## Rpl36l6 (60S ribosomal protein L36) in Rattus norvegicus

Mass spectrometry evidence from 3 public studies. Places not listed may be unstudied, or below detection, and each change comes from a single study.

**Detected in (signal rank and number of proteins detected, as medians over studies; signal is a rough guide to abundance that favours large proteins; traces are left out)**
- blood; rank 640 of 1400 (1 study)
- cerebral cortex; rank 1200 of 3900 (1 study)
- INS-1E cells; rank 980 of 2500 (1 study)